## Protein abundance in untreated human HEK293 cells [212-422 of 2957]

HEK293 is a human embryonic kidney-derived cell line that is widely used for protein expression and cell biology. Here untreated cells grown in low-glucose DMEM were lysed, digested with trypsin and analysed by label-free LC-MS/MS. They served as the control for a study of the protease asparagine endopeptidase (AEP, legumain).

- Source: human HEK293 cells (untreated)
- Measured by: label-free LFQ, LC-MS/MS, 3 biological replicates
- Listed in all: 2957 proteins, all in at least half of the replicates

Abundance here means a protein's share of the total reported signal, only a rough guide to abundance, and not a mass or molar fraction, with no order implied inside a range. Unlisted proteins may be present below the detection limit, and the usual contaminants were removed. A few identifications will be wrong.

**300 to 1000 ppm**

| symbol | protein name |
| --- | --- |
| ACIN1 | Apoptotic chromatin condensation inducer in the nucleus |
| ACLY | ATP-citrate synthase |
| ACTN4 | Alpha-actinin-4 |
| ACTR1A | Alpha-centractin |
| AHSA1 | Activator of 90 kDa heat shock protein ATPase homolog 1 |
| AKR1B1 | Aldo-keto reductase family 1 member B1 |
| ALDH18A1 | Delta-1-pyrroline-5-carboxylate synthase |
| ALYREF | THO complex subunit 4 |
| ANP32A | Acidic leucine-rich nuclear phosphoprotein 32 family member A |
| ANP32B | Acidic leucine-rich nuclear phosphoprotein 32 family member B |
| ANXA5 | Annexin A5 |
| ANXA6 | Annexin A6 |
| APEX1 | DNA repair nuclease/redox regulator APEX1 |
| APRT | Adenine phosphoribosyltransferase |
| ATIC | Bifunctional purine biosynthesis protein ATIC |
| ATP1A1 | Sodium/potassium-transporting ATPase subunit alpha-1 |
| ATP5F1C | ATP synthase F(1) complex subunit gamma, mitochondrial |
| ATP5PO | ATP synthase peripheral stalk subunit OSCP, mitochondrial |
| BCAP31 | B-cell receptor-associated protein 31 |
| BCCIP | BRCA2 and CDKN1A-interacting protein |
| CALR | Calreticulin |
| CAND1 | Cullin-associated NEDD8-dissociated protein 1 |
| CAPRIN1 | Caprin-1 |
| CAPZA1 | F-actin-capping protein subunit alpha-1 |
| CBR1 | Carbonyl reductase [NADPH] 1 |
| CBS | Cystathionine beta-synthase |
| CBX3 | Chromobox protein homolog 3 |
| CDK1 | Cyclin-dependent kinase 1 |
| CLIC1 | Chloride intracellular channel protein 1 |
| CLNS1A | Methylosome subunit pICln |
| CNN3 | Calponin-3 |
| COX4I1 | Cytochrome c oxidase subunit 4 isoform 1, mitochondrial |
| DARS1 | Aspartate--tRNA ligase, cytoplasmic |
| DDB1 | DNA damage-binding protein 1 |
| DDX21 | Nucleolar RNA helicase 2 |
| DNAJA1 | DnaJ homolog subfamily A member 1 |
| EIF2S1 | Eukaryotic translation initiation factor 2 subunit 1 |
| EIF2S3/EIF2S3B | Eukaryotic translation initiation factor 2 subunit 3 |
| EIF3A | Eukaryotic translation initiation factor 3 subunit A |
| EIF3B | Eukaryotic translation initiation factor 3 subunit B |
| EIF3G | Eukaryotic translation initiation factor 3 subunit G |
| EIF3I | Eukaryotic translation initiation factor 3 subunit I |
| EIF3M | Eukaryotic translation initiation factor 3 subunit M |
| EIF4A3 | Eukaryotic initiation factor 4A-III |
| EIF4B | Eukaryotic translation initiation factor 4B |
| EIF4G1 | Eukaryotic translation initiation factor 4 gamma 1 |
| EPRS1 | Bifunctional glutamate/proline--tRNA ligase |
| ERH | Enhancer of rudimentary homolog |
| ESD | S-formylglutathione hydrolase |
| EWSR1 | RNA-binding protein EWS |
| FARSA | Phenylalanine--tRNA ligase alpha subunit |
| FLNA | Filamin-A |
| FUBP1 | Far upstream element-binding protein 1 |
| G3BP1 | Ras GTPase-activating protein-binding protein 1 |
| GART | Trifunctional purine biosynthetic protein adenosine-3 |
| GDI2 | Rab GDP dissociation inhibitor beta |
| GLO1 | Lactoylglutathione lyase |
| GTF2I | General transcription factor II-I |
| H1-4 | Histone H1.4 |
| H2AZ2/H2AZ1 | Histone H2A.V |
| H2BC21/H2BC3/H2BC17/… | Histone H2B type 2-E |
| HAT1 | Histone acetyltransferase type B catalytic subunit |
| HDAC1 | Histone deacetylase 1 |
| HMGB2 | High mobility group protein B2 |
| HNRNPA0 | Heterogeneous nuclear ribonucleoprotein A0 |
| HNRNPDL | Heterogeneous nuclear ribonucleoprotein D-like |
| HNRNPF | Heterogeneous nuclear ribonucleoprotein F |
| HNRNPH3 | Heterogeneous nuclear ribonucleoprotein H3 |
| HNRNPL | Heterogeneous nuclear ribonucleoprotein L |
| HNRNPR | Heterogeneous nuclear ribonucleoprotein R |
| HPRT1 | Hypoxanthine-guanine phosphoribosyltransferase |
| HSD17B10 | 3-hydroxyacyl-CoA dehydrogenase type-2 |
| HSPA4 | Heat shock 70 kDa protein 4 |
| HSPE1 | 10 kDa heat shock protein, mitochondrial |
| HSPH1 | Heat shock protein 105 kDa |
| IGF2BP1 | Insulin-like growth factor 2 mRNA-binding protein 1 |
| ILF2 | Interleukin enhancer-binding factor 2 |
| ILF3 | Interleukin enhancer-binding factor 3 |
| IMPDH2 | Inosine-5'-monophosphate dehydrogenase 2 |
| IPO7 | Importin-7 |
| IRS4 | Insulin receptor substrate 4 |
| KHDRBS1 | KH domain-containing, RNA-binding, signal transduction-associated protein 1 |
| KHSRP | Far upstream element-binding protein 2 |
| KPNA2 | Importin subunit alpha-1 |
| LMNB1 | Lamin-B1 |
| LRPPRC | Leucine-rich PPR motif-containing protein, mitochondrial |
| LRRC59 | Leucine-rich repeat-containing protein 59 |
| LTA4H | Leukotriene A-4 hydrolase |
| MAPRE1 | Microtubule-associated protein RP/EB family member 1 |
| MARS1 | Methionine--tRNA ligase, cytoplasmic |
| MAT2A | S-adenosylmethionine synthase isoform type-2 |
| MCM3 | DNA replication licensing factor MCM3 |
| MCM7 | DNA replication licensing factor MCM7 |
| MSN | Moesin |
| MT-CO2 | Cytochrome c oxidase subunit 2 |
| MTHFD1 | C-1-tetrahydrofolate synthase, cytoplasmic |
| MYH9 | Myosin-9 |
| MYL6 | Myosin light polypeptide 6 |
| NAP1L1 | Nucleosome assembly protein 1-like 1 |
| NASP | Nuclear autoantigenic sperm protein |
| NME1 | Nucleoside diphosphate kinase A |
| NPEPPS | Puromycin-sensitive aminopeptidase |
| NUDC | Nuclear migration protein nudC |
| NUDT21 | Cleavage and polyadenylation specificity factor subunit 5 |
| OAT | Ornithine aminotransferase, mitochondrial |
| OLA1 | Obg-like ATPase 1 |
| P4HB | Protein disulfide-isomerase |
| PCNA | Proliferating cell nuclear antigen |
| PDIA4 | Protein disulfide-isomerase A4 |
| PEBP1 | Phosphatidylethanolamine-binding protein 1 |
| PFAS | Phosphoribosylformylglycinamidine synthase |
| PGD | 6-phosphogluconate dehydrogenase, decarboxylating |
| PLS1 | Plastin-1 |
| PPIB | Peptidyl-prolyl cis-trans isomerase B |
| PPP1CA | Serine/threonine-protein phosphatase PP1-alpha catalytic subunit |
| PPP2R1A | Serine/threonine-protein phosphatase 2A 65 kDa regulatory subunit A alpha isoform |
| PRDX4 | Peroxiredoxin-4 |
| PRMT1 | Protein arginine N-methyltransferase 1 |
| PRPF19 | Pre-mRNA-processing factor 19 |
| PRPS1 | Ribose-phosphate pyrophosphokinase 1 |
| PRRC2C | Protein PRRC2C |
| PSAT1 | Phosphoserine aminotransferase |
| PSMA1 | Proteasome subunit alpha type-1 |
| PSMA2 | Proteasome subunit alpha type-2 |
| PSMA3 | Proteasome subunit alpha type-3 |
| PSMA4 | Proteasome subunit alpha type-4 |
| PSMA5 | Proteasome subunit alpha type-5 |
| PSMA6 | Proteasome subunit alpha type-6 |
| PSMA7 | Proteasome subunit alpha type-7 |
| PSMB1 | Proteasome subunit beta type-1 |
| PSMB2 | Proteasome subunit beta type-2 |
| PSMB5 | Proteasome subunit beta type-5 |
| PSMB6 | Proteasome subunit beta type-6 |
| PSMD13 | 26S proteasome non-ATPase regulatory subunit 13 |
| PUF60 | Poly(U)-binding-splicing factor PUF60 |
| QTRT2 | Queuine tRNA-ribosyltransferase accessory subunit 2 |
| RAB11B | Ras-related protein Rab-11B |
| RAB5C | Ras-related protein Rab-5C |
| RANGAP1 | Ran GTPase-activating protein 1 |
| RBBP7 | Histone-binding protein RBBP7 |
| RBM14 | RNA-binding protein 14 |
| RBM4 | RNA-binding protein 4 |
| RBM8A | RNA-binding protein 8A |
| RBMX/RBMXL1 | RNA-binding motif protein, X chromosome |
| RCC1 | Regulator of chromosome condensation |
| RHOA | Transforming protein RhoA |
| RPA1 | Replication protein A 70 kDa DNA-binding subunit |
| RPL10 | Large ribosomal subunit protein uL16 |
| RPL15 | Large ribosomal subunit protein eL15 |
| RPL18A | Large ribosomal subunit protein eL20 |
| RPL19 | Large ribosomal subunit protein eL19 |
| RPL26L1 | Ribosomal protein uL24-like |
| RPL28 | Large ribosomal subunit protein eL28 |
| RPL32 | Large ribosomal subunit protein eL32 |
| RPL34 | Large ribosomal subunit protein eL34 |
| RPL38 | Large ribosomal subunit protein eL38 |
| RPL9 | Large ribosomal subunit protein uL6 |
| RPN1 | Dolichyl-diphosphooligosaccharide--protein glycosyltransferase subunit 1 |
| RPN2 | Dolichyl-diphosphooligosaccharide--protein glycosyltransferase subunit 2 |
| RPS12 | Small ribosomal subunit protein eS12 |
| RPS24 | Small ribosomal subunit protein eS24 |
| RPS26/RPS26P11 | Small ribosomal subunit protein eS26 |
| RPS27 | Small ribosomal subunit protein eS27 |
| RRM1 | Ribonucleoside-diphosphate reductase large subunit |
| RUVBL1 | RuvB-like 1 |
| RUVBL2 | RuvB-like 2 |
| SAR1A | Small COPII coat GTPase SAR1A |
| SARS1 | Serine--tRNA ligase, cytoplasmic |
| SF3B2 | Splicing factor 3B subunit 2 |
| SHMT2 | Serine hydroxymethyltransferase, mitochondrial |
| SLC25A6 | ADP/ATP translocase 3 |
| SLC3A2 | Amino acid transporter heavy chain SLC3A2 |
| SNRNP70 | U1 small nuclear ribonucleoprotein 70 kDa |
| SNRPE | Small nuclear ribonucleoprotein E |
| SOD1 | Superoxide dismutase [Cu-Zn] |
| SRRM2 | Serine/arginine repetitive matrix protein 2 |
| SRSF1 | Serine/arginine-rich splicing factor 1 |
| SRSF2 | Serine/arginine-rich splicing factor 2 |
| SRSF6 | Serine/arginine-rich splicing factor 6 |
| SRSF7 | Serine/arginine-rich splicing factor 7 |
| SSB | Lupus La protein |
| SSBP1 | Single-stranded DNA-binding protein, mitochondrial |
| SSRP1 | FACT complex subunit SSRP1 |
| STOML2 | Stomatin-like protein 2, mitochondrial |
| STRAP | Serine-threonine kinase receptor-associated protein |
| SUMO2/SUMO4/SUMO3 | Small ubiquitin-related modifier 2 |
| SUPT16H | FACT complex subunit SPT16 |
| SUPT6H | Transcription elongation factor SPT6 |
| SYNE1 | Nesprin-1 |
| TAGLN2 | Transgelin-2 |
| TALDO1 | Transaldolase |
| TARDBP | TAR DNA-binding protein 43 |
| TIMM50 | Mitochondrial import inner membrane translocase subunit TIM50 |
| TMPO | Lamina-associated polypeptide 2, isoform alpha |
| TOP1 | DNA topoisomerase 1 |
| TPM3 | Tropomyosin alpha-3 chain |
| TPT1 | Translationally-controlled tumor protein |
| TRAP1 | Heat shock protein 75 kDa, mitochondrial |
| TUBA1C | Tubulin alpha-1C chain |
| U2AF1/U2AF1L4 | Splicing factor U2AF 35 kDa subunit |
| U2AF2 | Splicing factor U2AF 65 kDa subunit |
| UBE2N | Ubiquitin-conjugating enzyme E2 N |
| UBTF | Nucleolar transcription factor 1 |
| UCHL1 | Ubiquitin carboxyl-terminal hydrolase isozyme L1 |
| UQCRC1 | Cytochrome b-c1 complex subunit 1, mitochondrial |
| UQCRC2 | Cytochrome b-c1 complex subunit 2, mitochondrial |
| VCL | Vinculin |
| XPO1 | Exportin-1 |
| YARS1 | Tyrosine--tRNA ligase, cytoplasmic |
| YWHAB | 14-3-3 protein beta/alpha |
| YWHAH | 14-3-3 protein eta |